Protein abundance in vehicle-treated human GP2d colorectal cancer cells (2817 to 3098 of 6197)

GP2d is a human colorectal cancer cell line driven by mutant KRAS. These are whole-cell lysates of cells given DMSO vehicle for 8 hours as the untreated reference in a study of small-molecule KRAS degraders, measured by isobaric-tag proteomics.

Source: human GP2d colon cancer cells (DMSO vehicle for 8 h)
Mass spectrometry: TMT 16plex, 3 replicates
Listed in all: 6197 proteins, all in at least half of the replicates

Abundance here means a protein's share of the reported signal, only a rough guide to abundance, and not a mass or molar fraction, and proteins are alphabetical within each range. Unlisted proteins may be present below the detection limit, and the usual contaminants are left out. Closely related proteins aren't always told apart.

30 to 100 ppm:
gene	protein
AATF	Protein AATF
ACSS1	Acetyl-coenzyme A synthetase 2-like, mitochondrial
ACTBL2	Beta-actin-like protein 2
ADPGK	ADP-dependent glucokinase
AGAP3	Arf-GAP with GTPase, ANK repeat and PH domain-containing protein 3
AKT2	RAC-beta serine/threonine-protein kinase
ALG2	Alpha-1,3/1,6-mannosyltransferase ALG2
APPL1	DCC-interacting protein 13-alpha
ARAF	Serine/threonine-protein kinase A-Raf
ARGLU1	Arginine and glutamate-rich protein 1
ARL6IP5	PRA1 family protein 3
ARMC1	Armadillo repeat-containing protein 1
ARMC10	Armadillo repeat-containing protein 10
ARVCF	Splicing regulator ARVCF
ASAP2	Arf-GAP with SH3 domain, ANK repeat and PH domain-containing protein 2
ASCC2	Activating signal cointegrator 1 complex subunit 2
ATP6AP2	Renin receptor
ATP6V1G1	V-type proton ATPase subunit G 1
AUP1	Lipid droplet-regulating VLDL assembly factor AUP1
BAIAP2L1	BAR/IMD domain-containing adapter protein 2-like 1
BAZ2A	Bromodomain adjacent to zinc finger domain protein 2A
BCAS2	Pre-mRNA-splicing factor SPF27
BCKDHB	2-oxoisovalerate dehydrogenase subunit beta, mitochondrial
BRAT1	Integrator complex assembly factor BRAT1
BRD2	Bromodomain-containing protein 2
BUD13	BUD13 homolog
BUD23	18S rRNA (guanine-N(7))-methyltransferase
BUD31	Protein BUD31 homolog
CA2	Carbonic anhydrase 2
CCDC22	Coiled-coil domain-containing protein 22
CCDC51	Mitochondrial potassium channel
CCDC86	Coiled-coil domain-containing protein 86
CDCP1	CUB domain-containing protein 1
CDH3	Cadherin-3
CDK5RAP1	Mitochondrial tRNA methylthiotransferase CDK5RAP1
CDX2	Homeobox protein CDX-2
CEMIP2	Cell surface hyaluronidase CEMIP2
CFAP298	Cilia- and flagella-associated protein 298
CGAS	Cyclic GMP-AMP synthase
CNOT10	CCR4-NOT transcription complex subunit 10
COQ9	Ubiquinone biosynthesis protein COQ9, mitochondrial
COX7A2	Cytochrome c oxidase subunit 7A2, mitochondrial
CRAT	Carnitine O-acetyltransferase
CSNK1G2/CSNK1G3	Casein kinase I isoform gamma-2
CTSA	Lysosomal protective protein
CTSL	Procathepsin L
CYB5R1	NADH-cytochrome b5 reductase 1
CZIB	CXXC motif containing zinc binding protein
DAB2IP	Disabled homolog 2-interacting protein
DAD1	Dolichyl-diphosphooligosaccharide--protein glycosyltransferase subunit DAD1
DCAF13	DDB1- and CUL4-associated factor 13
DCTD	Deoxycytidylate deaminase
DCXR	L-xylulose reductase
DDX20	Probable ATP-dependent RNA helicase DDX20
DHTKD1	2-oxoadipate dehydrogenase complex component E1
DHX33	ATP-dependent RNA helicase DHX33
DNAJC15	DnaJ homolog subfamily C member 15
DNAJC16	DnaJ homolog subfamily C member 16
EEFSEC	Selenocysteine-specific elongation factor
EIF4G3	Eukaryotic translation initiation factor 4 gamma 3
ELOVL5	Very long chain fatty acid elongase 5
ENAH	Protein enabled homolog
ENDOG	Endonuclease G, mitochondrial
EPB41L5	Band 4.1-like protein 5
ETNK1	Ethanolamine kinase 1
EXOC6	Exocyst complex component 6
EXOC8	Exocyst complex component 8
EXOSC6	Exosome complex component MTR3
EXOSC8	Exosome complex component RRP43
EXOSC9	Exosome complex component RRP45
FASTKD5	FAST kinase domain-containing protein 5, mitochondrial
FHL2	Four and a half LIM domains protein 2
FKBP2	Peptidyl-prolyl cis-trans isomerase FKBP2
FLOT2	Flotillin-2
FN3KRP	Ketosamine-3-kinase
FPGT	Fucose-1-phosphate guanylyltransferase
FTO	Alpha-ketoglutarate-dependent dioxygenase FTO
FUNDC2	FUN14 domain-containing protein 2
GCC2	GRIP and coiled-coil domain-containing protein 2
GDF15	Growth/differentiation factor 15
GLA	Alpha-galactosidase A
GLCE	D-glucuronyl C5-epimerase
GM2A	Ganglioside GM2 activator
GNB1	Guanine nucleotide-binding protein G(I)/G(S)/G(T) subunit beta-1
GNS	N-acetylglucosamine-6-sulfatase
GOSR1	Golgi SNAP receptor complex member 1
GPAT3	Glycerol-3-phosphate acyltransferase 3
GPRC5A	Retinoic acid-induced protein 3
GRHL2	Grainyhead-like protein 2 homolog
GSTM4/GSTM1	Glutathione S-transferase Mu 4
GTF2H1	General transcription factor IIH subunit 1
GTPBP1	GTP-binding protein 1
GTPBP10	GTP-binding protein 10
H2AZ2	Histone H2A.V
HEXIM1	Protein HEXIM1
HOOK2	Protein Hook homolog 2
HPCAL1/HPCA/NCALD	Hippocalcin-like protein 1
IAH1	Isoamyl acetate-hydrolyzing esterase 1 homolog
IBA57	Iron-sulfur cluster assembly factor IBA57, mitochondrial
IKBKG	NF-kappa-B essential modulator
ILK	Scaffold protein ILK
IMPA1	Inositol monophosphatase 1
IMUP	Immortalization up-regulated protein
INTS6	Integrator complex subunit 6
INTS8	Integrator complex subunit 8
ISG20L2	Interferon-stimulated 20 kDa exonuclease-like 2
ISYNA1	Inositol-3-phosphate synthase 1
ITCH	E3 ubiquitin-protein ligase Itchy homolog
ITPK1	Inositol-tetrakisphosphate 1-kinase
JMJD1C	Probable JmjC domain-containing histone demethylation protein 2C
KIFC1	Kinesin-like protein KIFC1
KPNA6	Importin subunit alpha-7
LACTB	Serine beta-lactamase-like protein LACTB, mitochondrial
LGALS8	Galectin-8
LNPEP	Leucyl-cystinyl aminopeptidase
LPCAT3	Lysophospholipid acyltransferase 5
LPP	Lipoma-preferred partner
LRATD1	Protein LRATD1
LRRC1	Leucine-rich repeat-containing protein 1
LRRC41	Leucine-rich repeat-containing protein 41
LSM1	U6 snRNA-associated Sm-like protein LSm1
LTV1	Protein LTV1 homolog
LYPLAL1	Lysophospholipase-like protein 1
MAD1L1	Mitotic spindle assembly checkpoint protein MAD1
MAEA	E3 ubiquitin-protein transferase MAEA
MAN1B1	Endoplasmic reticulum mannosyl-oligosaccharide 1,2-alpha-mannosidase
MAPRE3	Microtubule-associated protein RP/EB family member 3
MARS2	Methionine--tRNA ligase, mitochondrial
MCAT	Malonyl-CoA-acyl carrier protein transacylase, mitochondrial
MED14	Mediator of RNA polymerase II transcription subunit 14
MED24	Mediator of RNA polymerase II transcription subunit 24
MED8	Mediator of RNA polymerase II transcription subunit 8
METTL3	N(6)-adenosine-methyltransferase catalytic subunit METTL3
METTL8	tRNA N(3)-cytidine methyltransferase METTL8, mitochondrial
MGMT	Methylated-DNA--protein-cysteine methyltransferase
MIA2	Melanoma inhibitory activity protein 2
MICAL2	[F-actin]-monooxygenase MICAL2
MICOS13	MICOS complex subunit MIC13
MMAA	Methylmalonic aciduria type A protein, mitochondrial
MORF4L2	Mortality factor 4-like protein 2
MPP7	MAGUK p55 subfamily member 7
MRM3	rRNA methyltransferase 3, mitochondrial
MRPL38	Large ribosomal subunit protein mL38
MRPL40	Large ribosomal subunit protein mL40
MRPL46	Large ribosomal subunit protein mL46
MRPL51	Large ribosomal subunit protein mL51
MRPL58	Large ribosomal subunit protein mL62
MRPS15	Small ribosomal subunit protein uS15m
MRPS18A	Large ribosomal subunit protein mL66
MRPS18B	Small ribosomal subunit protein mS40
MSN	Moesin
MTX1	Metaxin-1
NBN	Nibrin
NCBP3	Nuclear cap-binding protein subunit 3
NDUFA13	NADH dehydrogenase [ubiquinone] 1 alpha subcomplex subunit 13
NDUFA8	NADH dehydrogenase [ubiquinone] 1 alpha subcomplex subunit 8
NDUFAF4	NADH dehydrogenase [ubiquinone] 1 alpha subcomplex assembly factor 4
NDUFB5	NADH dehydrogenase [ubiquinone] 1 beta subcomplex subunit 5, mitochondrial
NDUFC2/NDUFC2-KCTD14	NADH dehydrogenase [ubiquinone] 1 subunit C2
NECTIN2	Nectin-2
NEDD1	Protein NEDD1
NELFB	Negative elongation factor B
NFIC	Nuclear factor 1 C-type
NFRKB	Nuclear factor related to kappa-B-binding protein
NIPSNAP3A	Protein NipSnap homolog 3A
NOM1	Nucleolar MIF4G domain-containing protein 1
NT5C2	Cytosolic purine 5'-nucleotidase
NTMT1	N-terminal Xaa-Pro-Lys N-methyltransferase 1
NUDT12	NAD-capped RNA hydrolase NUDT12
NUDT19	Acyl-coenzyme A diphosphatase NUDT19
NUP35	Nucleoporin NUP35
OAS3	2'-5'-oligoadenylate synthase 3
OCLN	Occludin
ORC4	Origin recognition complex subunit 4
PACSIN3	Protein kinase C and casein kinase substrate in neurons protein 3
PAK4	Serine/threonine-protein kinase PAK 4
PCCB	Propionyl-CoA carboxylase beta chain, mitochondrial
PCYT1A	Choline-phosphate cytidylyltransferase A
PDCD2L	Programmed cell death protein 2-like
PGM2L1	Glucose 1,6-bisphosphate synthase
PHKB	Phosphorylase b kinase regulatory subunit beta
PIGT	GPI-anchor transamidase component PIGT
PIK3C2A	Phosphatidylinositol 4-phosphate 3-kinase C2 domain-containing subunit alpha
PLEK2	Pleckstrin-2
PLEKHA1	Pleckstrin homology domain-containing family A member 1
PLXNA1	Plexin-A1
PML	Protein PML
PNPLA6	Patatin-like phospholipase domain-containing protein 6
POLR1G	DNA-directed RNA polymerase I subunit RPA34
POLR3F	DNA-directed RNA polymerase III subunit RPC6
POM121C	Nuclear envelope pore membrane protein POM 121C
PPIC	Peptidyl-prolyl cis-trans isomerase C
PPIL2	RING-type E3 ubiquitin-protein ligase PPIL2
PPP1R14B	Protein phosphatase 1 regulatory subunit 14B
PPP1R1B	Protein phosphatase 1 regulatory subunit 1B
PPP2R5A	Serine/threonine-protein phosphatase 2A 56 kDa regulatory subunit alpha isoform
PRKAA1	5'-AMP-activated protein kinase catalytic subunit alpha-1
PRKRA	Interferon-inducible double-stranded RNA-dependent protein kinase activator A
PRORP	Mitochondrial ribonuclease P catalytic subunit
PRPF38A	Pre-mRNA-splicing factor 38A
PRPSAP2	Phosphoribosyl pyrophosphate synthase-associated protein 2
PRRC1	Protein PRRC1
PTCD1	Pentatricopeptide repeat-containing protein 1, mitochondrial
PTER	N-acetyltaurine hydrolase
PURA	Transcriptional activator protein Pur-alpha
QSOX1	Sulfhydryl oxidase 1
R3HDM1	R3H domain-containing protein 1
RAD23A	UV excision repair protein RAD23 homolog A
RALGAPA1	Ral GTPase-activating protein subunit alpha-1
RDH11	Retinol dehydrogenase 11
RDH13	Retinol dehydrogenase 13
RHOG	Rho-related GTP-binding protein RhoG
RHOT2	Mitochondrial Rho GTPase 2
RIOK2	Serine/threonine-protein kinase RIO2
RIOX2	Ribosomal oxygenase 2
RNASEH2A	Ribonuclease H2 subunit A
RNF114	E3 ubiquitin-protein ligase RNF114
RPP40	Ribonuclease P protein subunit p40
RRAGC	Ras-related GTP-binding protein C
RSBN1L	Lysine-specific demethylase RSBN1L
RTCA	RNA 3'-terminal phosphate cyclase
RTKN	Rhotekin
SCRN2	Secernin-2
SDCBP	Syntenin-1
SEC13	Protein SEC13 homolog
SEC62	Translocation protein SEC62
SIRPA/SIRPB1	Tyrosine-protein phosphatase non-receptor type substrate 1
SLAIN2	SLAIN motif-containing protein 2
SLBP	Histone RNA hairpin-binding protein
SLC25A15	Mitochondrial ornithine transporter 1
SLC25A32	Solute carrier family 25 member 32
SMAP2	Stromal membrane-associated protein 2
SMARCB1	SWI/SNF-related matrix-associated actin-dependent regulator of chromatin subfamily B member 1
SMC6	Structural maintenance of chromosomes protein 6
SMPDL3A	Cyclic GMP-AMP phosphodiesterase SMPDL3A
SNRPD1	Small nuclear ribonucleoprotein Sm D1
SNX27	Sorting nexin-27
SORBS3	Vinexin
SPAG5	Sperm-associated antigen 5
SPCS3	Signal peptidase complex subunit 3
SPG21	Maspardin
SRCAP	Helicase SRCAP
SRSF5	Serine/arginine-rich splicing factor 5
STIM2	Stromal interaction molecule 2
TADA3	Transcriptional adapter 3
TANC2	Protein TANC2
TBP/TBPL2	TATA-box-binding protein
TDP2	Tyrosyl-DNA phosphodiesterase 2
TEX2	Testis-expressed protein 2
THOC6	THO complex subunit 6
TIMM13	Mitochondrial import inner membrane translocase subunit Tim13
TIMM21	Mitochondrial import inner membrane translocase subunit Tim21
TM9SF4	Transmembrane 9 superfamily member 4
TMED4	Transmembrane emp24 domain-containing protein 4
TMEM165	Putative divalent cation/proton antiporter TMEM165
TMTC3	Protein O-mannosyl-transferase TMTC3
TOR1B	Torsin-1B
TRAPPC9	Trafficking protein particle complex subunit 9
TRIP4	Activating signal cointegrator 1
TRMT11	tRNA (guanine(10)-N(2))-methyltransferase TRMT11
TRMT112	Multifunctional methyltransferase subunit TRM112-like protein
TRMU	Mitochondrial tRNA-specific 2-thiouridylase 1
TRUB1	Pseudouridylate synthase TRUB1
UBAC1	Ubiquitin-associated domain-containing protein 1
UBE2G1	Ubiquitin-conjugating enzyme E2 G1
UBE4B	Ubiquitin conjugation factor E4 B
UBFD1	Ubiquitin domain-containing protein UBFD1
UIMC1	BRCA1-A complex subunit RAP80
UNG	Uracil-DNA glycosylase
UQCC2	Ubiquinol-cytochrome c reductase complex assembly factor 2
UQCRQ	Cytochrome b-c1 complex subunit 8
USP19	Ubiquitin carboxyl-terminal hydrolase 19
VPS53	Vacuolar protein sorting-associated protein 53 homolog
WDR4	tRNA (guanine-N(7)-)-methyltransferase non-catalytic subunit WDR4
WFS1	Wolframin
XPC	DNA repair protein complementing XP-C cells
YJU2	Splicing factor YJU2
ZFYVE16	Zinc finger FYVE domain-containing protein 16
ZFYVE19	Abscission/NoCut checkpoint regulator
ZMYM4	Zinc finger MYM-type protein 4
ZNF830	Zinc finger protein 830
ZWILCH	Protein zwilch homolog